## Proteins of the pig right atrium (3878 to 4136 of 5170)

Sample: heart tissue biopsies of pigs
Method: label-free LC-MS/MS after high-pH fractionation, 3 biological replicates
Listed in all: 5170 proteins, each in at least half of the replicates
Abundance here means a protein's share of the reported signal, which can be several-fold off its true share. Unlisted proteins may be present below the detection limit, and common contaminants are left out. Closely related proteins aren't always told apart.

| rank | gene | description | abundance (ppm) | found in |
| --- | --- | --- | --- | --- |
| 3878 | NBAS | Uncharacterized protein | 5.3 | 3/3 |
| 3879 | ENSSSCG00000021431 | transmembrane protein 223 | 5.3 | 3/3 |
| 3880 | UBR2 |  | 5.3 | 3/3 |
| 3881 | RFTN1 | Uncharacterized protein | 5.3 | 3/3 |
| 3882 | SEPSECS | Uncharacterized protein | 5.3 | 3/3 |
| 3883 | SEH1L | SEH1-like (S. cerevisiae) | 5.3 | 3/3 |
| 3884 | NUDT12 | nudix (nucleoside diphosphate linked moiety X)-type motif 12 | 5.2 | 3/3 |
| 3885 | CDKN1B | cyclin-dependent kinase inhibitor 1B (p27, Kip1) | 5.2 | 3/3 |
| 3886 | GATD1 | Parkinson disease 7 domain containing 1 | 5.2 | 3/3 |
| 3887 | NEK6 | Serine/threonine-protein kinase Nek6 | 5.2 | 3/3 |
| 3888 | MRM3 | RNA methyltransferase like 1 | 5.2 | 3/3 |
| 3889 | ENSSSCG00000030519 | Uncharacterized protein | 5.2 | 3/3 |
| 3890 | RASGRP2 | RAS guanyl releasing protein 2 (calcium and DAG-regulated) | 5.2 | 3/3 |
| 3891 | PPIH | peptidylprolyl isomerase H (cyclophilin H) | 5.2 | 3/3 |
| 3892 | FCER1G | Sus scrofa Fc fragment of IgE, high affinity I, receptor for | 5.2 | 2/3 |
| 3893 | SLC2A3 | Uncharacterized protein | 5.2 | 3/3 |
| 3894 | ENSSSCG00000027815 | Uncharacterized protein | 5.2 | 3/3 |
| 3895 | TRAPPC12 | trafficking protein particle complex 12 | 5.2 | 3/3 |
| 3896 | NUMB | Uncharacterized protein | 5.2 | 3/3 |
| 3897 | RPP30 | ribonuclease P/MRP 30kDa subunit | 5.2 | 2/3 |
| 3898 | IL16 | Sus scrofa interleukin 16 (IL16), mRNA. | 5.1 | 3/3 |
| 3899 | GTF3C1 | general transcription factor IIIC, polypeptide 1, alpha 220kDa | 5.1 | 3/3 |
| 3900 | SMARCB1 | SWI/SNF related, matrix associated, actin dependent regulator of chromatin, subfamily b, member 1 | 5.1 | 3/3 |
| 3901 | ENSSSCG00000013783 | Uncharacterized protein | 5.1 | 3/3 |
| 3902 | LIMA1 | LIM domain and actin binding 1 | 5.1 | 3/3 |
| 3903 | ENSSSCG00000029402 | zinc finger protein 326 | 5.1 | 3/3 |
| 3904 | ENSSSCG00000008231 | Uncharacterized protein | 5.1 | 3/3 |
| 3905 | TMEM66 | store-operated calcium entry-associated regulatory factor | 5.1 | 3/3 |
| 3906 | MBOAT2 | membrane bound O-acyltransferase domain containing 2 | 5.1 | 3/3 |
| 3907 | SRSF10 | serine/arginine-rich splicing factor 10 | 5.1 | 3/3 |
| 3908 | EOGT | EGF domain-specific O-linked N-acetylglucosamine (GlcNAc) transferase | 5.1 | 3/3 |
| 3909 | ENSSSCG00000028904 |  | 5.1 | 3/3 |
| 3910 | TBX5 |  | 5.1 | 3/3 |
| 3911 | ERGIC2 | ERGIC and golgi 2 | 5.1 | 2/3 |
| 3912 | TNIP1 | TNFAIP3 interacting protein 1 | 5.1 | 3/3 |
| 3913 | QRICH1 | glutamine-rich 1 | 5 | 3/3 |
| 3914 | ATXN3 | Sus scrofa ataxin 3 (ATXN3), mRNA. | 5 | 3/3 |
| 3915 | SNX17 | sorting nexin 17 | 5 | 3/3 |
| 3916 | HTT | Sus scrofa huntingtin (HDH), mRNA. | 5 | 3/3 |
| 3917 | LRIF1 | ligand dependent nuclear receptor interacting factor 1 | 5 | 2/3 |
| 3918 | ENSSSCG00000030243 | Uncharacterized protein | 5 | 3/3 |
| 3919 | DDHD2 | DDHD domain containing 2 | 5 | 3/3 |
| 3920 | TRIM2 | Uncharacterized protein | 5 | 3/3 |
| 3921 | ZPR1 | ZPR1 zinc finger | 5 | 3/3 |
| 3922 | TTC37 | Uncharacterized protein | 5 | 3/3 |
| 3923 | ASNS | Sus scrofa asparagine synthetase (glutamine-hydrolyzing) (ASNS), mRNA. | 5 | 3/3 |
| 3924 | ABRACL | ABRA C-terminal like | 5 | 2/3 |
| 3925 | PTBP2 | Uncharacterized protein | 5 | 3/3 |
| 3926 | FAM210B | Sus scrofa chromosome 20 open reading frame 108 ortholog (C17H20orf108), mRNA. | 5 | 3/3 |
| 3927 | PPP1R3G | protein phosphatase 1, regulatory subunit 3G | 5 | 3/3 |
| 3928 | INTS3 | integrator complex subunit 3 | 5 | 3/3 |
| 3929 | PTX3 | pentraxin 3, long | 5 | 3/3 |
| 3930 | ENSSSCG00000016097 | Uncharacterized protein | 4.9 | 3/3 |
| 3931 | TIMM23 | Uncharacterized protein | 4.9 | 3/3 |
| 3932 | RNF20 |  | 4.9 | 3/3 |
| 3933 | TPMT | thiopurine S-methyltransferase | 4.9 | 3/3 |
| 3934 | CASP6 | caspase 6, apoptosis-related cysteine peptidase | 4.9 | 3/3 |
| 3935 | CARNMT1 | chromosome 9 open reading frame 41 | 4.9 | 2/3 |
| 3936 | AZU1 | Azurocidin | 4.9 | 3/3 |
| 3937 | POLR2G | polymerase (RNA) II (DNA directed) polypeptide G | 4.9 | 3/3 |
| 3938 | ENSSSCG00000004386 | Uncharacterized protein | 4.9 | 3/3 |
| 3939 | ENSSSCG00000023748 | family with sequence similarity 96, member B | 4.9 | 3/3 |
| 3940 | ENSSSCG00000022487 | Uncharacterized protein | 4.9 | 2/3 |
| 3941 | ENSSSCG00000010053 | sperm antigen with calponin homology and coiled-coil domains 1-like | 4.9 | 3/3 |
| 3942 | FBXL4 | Sus scrofa F-box and leucine-rich repeat protein 4 (FBXL4), mRNA. | 4.9 | 3/3 |
| 3943 | GTF2F1 | general transcription factor IIF, polypeptide 1, 74kDa | 4.9 | 3/3 |
| 3944 | UBL7 |  | 4.9 | 3/3 |
| 3945 | GDE1 | glycerophosphodiester phosphodiesterase 1 | 4.9 | 3/3 |
| 3946 | EVL | Enah/Vasp-like | 4.9 | 3/3 |
| 3947 | ARAF | Serine/threonine-protein kinase A-Raf | 4.9 | 3/3 |
| 3948 | ITM2B | integral membrane protein 2B | 4.9 | 3/3 |
| 3949 | LPIN1 | Sus scrofa lipin 1 (LPIN1), mRNA. | 4.9 | 3/3 |
| 3950 | HAT1 | histone acetyltransferase 1 | 4.9 | 2/3 |
| 3951 | ENSSSCG00000008422 | Uncharacterized protein | 4.8 | 3/3 |
| 3952 | UBAP2 | ubiquitin associated protein 2 | 4.8 | 3/3 |
| 3953 | MAST4 | Uncharacterized protein | 4.8 | 3/3 |
| 3954 | RIPOR1 | family with sequence similarity 65, member A | 4.8 | 3/3 |
| 3955 | C19orf53 | chromosome 19 open reading frame 53 | 4.8 | 3/3 |
| 3956 | TERF2IP | telomeric repeat binding factor 2, interacting protein | 4.8 | 3/3 |
| 3957 | NGLY1 | N-glycanase 1 | 4.8 | 3/3 |
| 3958 | KDM3B | lysine (K)-specific demethylase 3B | 4.8 | 3/3 |
| 3959 | CPN1 | carboxypeptidase N, polypeptide 1 | 4.8 | 3/3 |
| 3960 | EHBP1L1 | Uncharacterized protein | 4.8 | 3/3 |
| 3961 | KDM1A | lysine (K)-specific demethylase 1A | 4.8 | 3/3 |
| 3962 | DIP2C | Uncharacterized protein | 4.8 | 3/3 |
| 3963 | COL4A2 | collagen, type IV, alpha 2 | 4.8 | 3/3 |
| 3964 | CAMKK1 | calcium/calmodulin-dependent protein kinase kinase 1, alpha | 4.8 | 3/3 |
| 3965 | TAOK1 | Uncharacterized protein | 4.8 | 3/3 |
| 3966 | STK10 | Uncharacterized protein | 4.8 | 3/3 |
| 3967 | CWC27 | CWC27 spliceosome-associated protein homolog (S. cerevisiae) | 4.8 | 3/3 |
| 3968 | EFL1 | Uncharacterized protein | 4.8 | 3/3 |
| 3969 | ENSSSCG00000016996 |  | 4.8 | 3/3 |
| 3970 | ENSSSCG00000028703 | cyclin T1 | 4.7 | 3/3 |
| 3971 | TBC1D1 |  | 4.7 | 3/3 |
| 3972 | PATL1 | protein associated with topoisomerase II homolog 1 (yeast) | 4.7 | 3/3 |
| 3973 | MALT1 | mucosa associated lymphoid tissue lymphoma translocation gene 1 | 4.7 | 3/3 |
| 3974 | ASAP2 | ArfGAP with SH3 domain, ankyrin repeat and PH domain 2 | 4.7 | 3/3 |
| 3975 | CACNA1C | Uncharacterized protein | 4.7 | 3/3 |
| 3976 | RBBP5 | retinoblastoma binding protein 5 | 4.7 | 3/3 |
| 3977 | ENSSSCG00000017336 | hexamethylene bis-acetamide inducible 1 | 4.7 | 3/3 |
| 3978 | SULT1A3 | Uncharacterized protein | 4.7 | 3/3 |
| 3979 | DPCD | deleted in primary ciliary dyskinesia homolog (mouse) | 4.7 | 3/3 |
| 3980 | TMTC3 | transmembrane and tetratricopeptide repeat containing 3 | 4.7 | 3/3 |
| 3981 | BSDC1 | BSD domain containing 1 | 4.7 | 3/3 |
| 3982 | HERC6 | HECT and RLD domain containing E3 ubiquitin protein ligase family member 6 | 4.7 | 2/3 |
| 3983 | ENSSSCG00000010104 | Uncharacterized protein | 4.7 | 3/3 |
| 3984 | AVEN | apoptosis, caspase activation inhibitor | 4.7 | 3/3 |
| 3985 | CRYM | crystallin, mu | 4.6 | 3/3 |
| 3986 | AVIL | advillin | 4.6 | 3/3 |
| 3987 | SPATA5 | spermatogenesis associated 5 | 4.6 | 3/3 |
| 3988 | CD45 | Uncharacterized protein | 4.6 | 3/3 |
| 3989 | CCPG1 | cell cycle progression 1 | 4.6 | 3/3 |
| 3990 | CDC73 | Uncharacterized protein | 4.6 | 3/3 |
| 3991 | ENSSSCG00000024572 |  | 4.6 | 3/3 |
| 3992 | NUDT13 | nudix (nucleoside diphosphate linked moiety X)-type motif 13 | 4.6 | 3/3 |
| 3993 | SHC1 | SHC (Src homology 2 domain containing) transforming protein 1 | 4.6 | 3/3 |
| 3994 | ENSSSCG00000007735 | RAB guanine nucleotide exchange factor (GEF) 1 | 4.6 | 3/3 |
| 3995 | SYN2 | synapsin II | 4.6 | 3/3 |
| 3996 | CDC37L1 | cell division cycle 37-like 1 | 4.6 | 3/3 |
| 3997 | ENSSSCG00000024493 | hydroxysteroid (17-beta) dehydrogenase 11 | 4.6 | 3/3 |
| 3998 | ENSSSCG00000011329 |  | 4.6 | 3/3 |
| 3999 | ENSSSCG00000021323 | Uncharacterized protein | 4.6 | 3/3 |
| 4000 | SEC24B | SEC24 family member B | 4.6 | 3/3 |
| 4001 | SIPA1 | Uncharacterized protein | 4.6 | 3/3 |
| 4002 | CHMP6 | charged multivesicular body protein 6 | 4.6 | 3/3 |
| 4003 | CNOT4 | CCR4-NOT transcription complex, subunit 4 | 4.6 | 3/3 |
| 4004 | TBC1D24 |  | 4.6 | 3/3 |
| 4005 | ATP6V1G2 | V-type proton ATPase subunit G 2 | 4.6 | 2/3 |
| 4006 | STXBP6 | Syntaxin-binding protein 6 | 4.6 | 3/3 |
| 4007 | DHDH | Trans-1,2-dihydrobenzene-1,2-diol dehydrogenase | 4.5 | 3/3 |
| 4008 | CCDC170 | coiled-coil domain containing 170 | 4.5 | 2/3 |
| 4009 | FRZB | frizzled-related protein | 4.5 | 3/3 |
| 4010 | LRRC39 | leucine rich repeat containing 39 | 4.5 | 3/3 |
| 4011 | RASA3 | RAS p21 protein activator 3 | 4.5 | 2/3 |
| 4012 | ARAP1 | ArfGAP with RhoGAP domain, ankyrin repeat and PH domain 1 | 4.5 | 3/3 |
| 4013 | ENSSSCG00000026443 | Uncharacterized protein | 4.5 | 3/3 |
| 4014 | RPS6KB2 | ribosomal protein S6 kinase, 70kDa, polypeptide 2 | 4.5 | 3/3 |
| 4015 | ENSSSCG00000000254 | tensin like C1 domain containing phosphatase (tensin 2) | 4.5 | 3/3 |
| 4016 | ENSSSCG00000010192 | RAB4A, member RAS oncogene family | 4.5 | 3/3 |
| 4017 | ENSSSCG00000021725 |  | 4.5 | 3/3 |
| 4018 | EIF2B4 | eukaryotic translation initiation factor 2B, subunit 4 delta, 67kDa | 4.4 | 3/3 |
| 4019 | UBE2Q1 | ubiquitin-conjugating enzyme E2Q family member 1 | 4.4 | 3/3 |
| 4020 | CDK9 | Sus scrofa cyclin-dependent kinase 9 (CDK9), mRNA. | 4.4 | 3/3 |
| 4021 | GKAP1 | G kinase anchoring protein 1 | 4.4 | 3/3 |
| 4022 | WTAP | Wilms tumor 1 associated protein | 4.4 | 3/3 |
| 4023 | ENSSSCG00000027613 | triadin | 4.4 | 2/3 |
| 4024 | NCALD | neurocalcin delta | 4.4 | 3/3 |
| 4025 | KIAA1671 |  | 4.4 | 2/3 |
| 4026 | TRIM65 | tripartite motif containing 65 | 4.4 | 3/3 |
| 4027 | CUL4B | Uncharacterized protein | 4.4 | 3/3 |
| 4028 | NAP1L5 | nucleosome assembly protein 1-like 5 | 4.4 | 2/3 |
| 4029 | DCP1A | decapping mRNA 1A | 4.4 | 3/3 |
| 4030 | MTERFD3 | mitochondrial transcription termination factor 2 | 4.4 | 3/3 |
| 4031 | KCNJ3 | Uncharacterized protein | 4.4 | 3/3 |
| 4032 | ENSSSCG00000021710 | phosphomannomutase 2 | 4.4 | 3/3 |
| 4033 | ENSSSCG00000028960 | Uncharacterized protein | 4.4 | 3/3 |
| 4034 | NEDD4L | neural precursor cell expressed, developmentally down-regulated 4-like, E3 ubiquitin protein ligase | 4.4 | 3/3 |
| 4035 | LYAR | Ly1 antibody reactive | 4.4 | 3/3 |
| 4036 | GPRC5B | G protein-coupled receptor, class C, group 5, member B | 4.4 | 3/3 |
| 4037 | ENSSSCG00000001979 | Uncharacterized protein | 4.3 | 2/3 |
| 4038 | ATP6AP2 | Uncharacterized protein | 4.3 | 3/3 |
| 4039 | VAC14 | Uncharacterized protein | 4.3 | 3/3 |
| 4040 | UCK1 | uridine-cytidine kinase 1 | 4.3 | 3/3 |
| 4041 | ENSSSCG00000025738 | Uncharacterized protein | 4.3 | 3/3 |
| 4042 | ENSSSCG00000027683 | ubiquitin specific peptidase 39 | 4.3 | 3/3 |
| 4043 | ARFGEF1 | ADP-ribosylation factor guanine nucleotide-exchange factor 1 (brefeldin A-inhibited) | 4.3 | 3/3 |
| 4044 | CALCOCO1 | calcium binding and coiled-coil domain 1 | 4.3 | 3/3 |
| 4045 | ENSSSCG00000030399 | Uncharacterized protein | 4.3 | 2/3 |
| 4046 | CD63 | CD63 molecule | 4.3 | 3/3 |
| 4047 | RBMS1 | RNA binding motif, single stranded interacting protein 1 | 4.3 | 3/3 |
| 4048 | MAGI1 | membrane associated guanylate kinase, WW and PDZ domain containing 1 | 4.3 | 3/3 |
| 4049 | TOMM7 | Mitochondrial import receptor subunit TOM7 homolog | 4.3 | 3/3 |
| 4050 | TPRG1L | tumor protein p63 regulated 1-like | 4.3 | 2/3 |
| 4051 | CCDC86 | coiled-coil domain containing 86 | 4.3 | 3/3 |
| 4052 | UNC119B | unc-119 homolog B (C. elegans) | 4.3 | 3/3 |
| 4053 | ENSSSCG00000016783 | OTU deubiquitinase with linear linkage specificity | 4.3 | 3/3 |
| 4054 | ABCC9 | ATP-binding cassette, sub-family C (CFTR/MRP), member 9 | 4.3 | 3/3 |
| 4055 | SSH3 | slingshot protein phosphatase 3 | 4.3 | 3/3 |
| 4056 | SF3B3 | Uncharacterized protein | 4.3 | 3/3 |
| 4057 | PRKCA | protein kinase C, alpha | 4.3 | 3/3 |
| 4058 | MCM3 | minichromosome maintenance complex component 3 | 4.3 | 3/3 |
| 4059 | VIPAS39 | VPS33B interacting protein, apical-basolateral polarity regulator, spe-39 homolog | 4.2 | 3/3 |
| 4060 | BLOC1S1 | Uncharacterized protein | 4.2 | 3/3 |
| 4061 | SLMAP | sarcolemma associated protein | 4.2 | 3/3 |
| 4062 | ENSSSCG00000013146 | family with sequence similarity 111, member A | 4.2 | 3/3 |
| 4063 | NUP50 | Uncharacterized protein | 4.2 | 3/3 |
| 4064 | ENSSSCG00000018038 | tetratricopeptide repeat domain 19 | 4.2 | 3/3 |
| 4065 | IQSEC1 | IQ motif and Sec7 domain 1 | 4.2 | 3/3 |
| 4066 | PPFIA3 | protein tyrosine phosphatase, receptor type, f polypeptide (PTPRF), interacting protein (liprin), alpha 3 | 4.2 | 3/3 |
| 4067 | ENSSSCG00000024616 | Uncharacterized protein | 4.2 | 3/3 |
| 4068 | ENSSSCG00000014060 |  | 4.2 | 2/3 |
| 4069 | HSPA13 | heat shock protein 70kDa family, member 13 | 4.2 | 3/3 |
| 4070 | DOCK7 | dedicator of cytokinesis 7 | 4.2 | 3/3 |
| 4071 | UBXN7 | UBX domain protein 7 | 4.2 | 3/3 |
| 4072 | PHF11 | PHD finger protein 11 | 4.2 | 3/3 |
| 4073 | ENSSSCG00000030205 | Uncharacterized protein | 4.2 | 3/3 |
| 4074 | ARHGEF6 | Rac/Cdc42 guanine nucleotide exchange factor (GEF) 6 | 4.2 | 3/3 |
| 4075 | ENSSSCG00000022579 | Uncharacterized protein | 4.2 | 3/3 |
| 4076 | PRCC | papillary renal cell carcinoma (translocation-associated) | 4.2 | 3/3 |
| 4077 | MPDZ | multiple PDZ domain protein | 4.2 | 3/3 |
| 4078 | GORASP1 | golgi reassembly stacking protein 1, 65kDa | 4.2 | 2/3 |
| 4079 | NELFA | negative elongation factor complex member A | 4.2 | 3/3 |
| 4080 | ENSSSCG00000014949 | mediator complex subunit 17 | 4.2 | 2/3 |
| 4081 | RAB24 | RAB24, member RAS oncogene family | 4.2 | 2/3 |
| 4082 | TRMT1 | Sus scrofa TRM1 tRNA methyltransferase 1 homolog (S. cerevisiae) (TRMT1), mRNA. | 4.2 | 3/3 |
| 4083 | MTERF4 | mitochondrial transcription termination factor 4 | 4.2 | 3/3 |
| 4084 | CTTNBP2NL | CTTNBP2 N-terminal like | 4.2 | 3/3 |
| 4085 | KLC2 | kinesin light chain 2 | 4.2 | 3/3 |
| 4086 | SDF4 | stromal cell derived factor 4 | 4.1 | 3/3 |
| 4087 | ENSSSCG00000011105 | Uncharacterized protein | 4.1 | 2/3 |
| 4088 | ENSSSCG00000023886 | replication protein A3, 14kDa | 4.1 | 3/3 |
| 4089 | KIF5C |  | 4.1 | 2/3 |
| 4090 | TRAPPC13 | trafficking protein particle complex 13 | 4.1 | 3/3 |
| 4091 | ENSSSCG00000029346 | Uncharacterized protein | 4.1 | 2/3 |
| 4092 | IVNS1ABP | influenza virus NS1A binding protein | 4.1 | 3/3 |
| 4093 | ENSSSCG00000029921 |  | 4.1 | 3/3 |
| 4094 | MSH6 | Uncharacterized protein | 4.1 | 3/3 |
| 4095 | EIF4E3 | eukaryotic translation initiation factor 4E family member 3 | 4.1 | 3/3 |
| 4096 | TAF4 | TAF4 RNA polymerase II, TATA box binding protein (TBP)-associated factor, 135kDa | 4.1 | 3/3 |
| 4097 | DCAF1 | Vpr (HIV-1) binding protein | 4.1 | 3/3 |
| 4098 | ENSSSCG00000011115 |  | 4.1 | 3/3 |
| 4099 | PTPRK | protein tyrosine phosphatase, receptor type, K | 4.1 | 3/3 |
| 4100 | ENSSSCG00000023052 | Uncharacterized protein | 4.1 | 3/3 |
| 4101 | GAS7 | growth arrest-specific 7 | 4.1 | 3/3 |
| 4102 | ACP2 | Uncharacterized protein | 4.1 | 2/3 |
| 4103 | AACS | acetoacetyl-CoA synthetase | 4.1 | 3/3 |
| 4104 | HOMER2 | homer homolog 2 (Drosophila) | 4.1 | 3/3 |
| 4105 | GALNT7 | polypeptide N-acetylgalactosaminyltransferase 7 | 4.1 | 3/3 |
| 4106 | HABP2 | hyaluronan-binding protein 2 | 4.1 | 3/3 |
| 4107 | WDR47 | WD repeat domain 47 | 4.1 | 3/3 |
| 4108 | STX16 | Sus scrofa syntaxin 16 (STX16), mRNA. | 4.1 | 3/3 |
| 4109 | EIF2D | eukaryotic translation initiation factor 2D | 4.1 | 3/3 |
| 4110 | EMC3 | ER membrane protein complex subunit 3 | 4.1 | 3/3 |
| 4111 | PRKCE | protein kinase C, epsilon | 4.1 | 3/3 |
| 4112 | FAM49A | family with sequence similarity 49, member A | 4.1 | 3/3 |
| 4113 | ENSSSCG00000021575 | low density lipoprotein receptor-related protein 5-like | 4.1 | 2/3 |
| 4114 | PSMG3 | proteasome (prosome, macropain) assembly chaperone 3 | 4.1 | 2/3 |
| 4115 | CTPS1 | CTP synthase 1 | 4 | 3/3 |
| 4116 | COMMD4 | COMM domain containing 4 | 4 | 3/3 |
| 4117 | STRBP | spermatid perinuclear RNA binding protein | 4 | 2/3 |
| 4118 | ANTXR2 | anthrax toxin receptor 2 | 4 | 3/3 |
| 4119 | GGPS1 | Uncharacterized protein | 4 | 3/3 |
| 4120 | GCOM1 | polymerase (RNA) II (DNA directed) polypeptide M | 4 | 3/3 |
| 4121 | RRP12 | ribosomal RNA processing 12 homolog (S. cerevisiae) | 4 | 3/3 |
| 4122 | ANKLE2 | ankyrin repeat and LEM domain containing 2 | 4 | 3/3 |
| 4123 | INPP5D | inositol polyphosphate-5-phosphatase, 145kDa | 4 | 3/3 |
| 4124 | EARS2 | glutamyl-tRNA synthetase 2, mitochondrial | 4 | 3/3 |
| 4125 | PQBP1 | Polyglutamine binding protein 1 | 4 | 2/3 |
| 4126 | ENSSSCG00000006092 | chromosome 8 open reading frame 37 | 4 | 3/3 |
| 4127 | FMNL3 | Uncharacterized protein | 4 | 3/3 |
| 4128 | RMND1 | required for meiotic nuclear division 1 homolog (S. cerevisiae) | 4 | 3/3 |
| 4129 | TRRAP | transformation/transcription domain-associated protein | 4 | 3/3 |
| 4130 | PISD | phosphatidylserine decarboxylase | 4 | 3/3 |
| 4131 | INTS13 | asunder spermatogenesis regulator | 4 | 3/3 |
| 4132 | ZNF638 |  | 4 | 3/3 |
| 4133 | RAB13 | RAB13, member RAS oncogene family | 4 | 3/3 |
| 4134 | COG1 | component of oligomeric golgi complex 1 | 4 | 3/3 |
| 4135 | XPO4 | exportin 4 | 4 | 3/3 |
| 4136 | EXOC4 | Uncharacterized protein | 4 | 3/3 |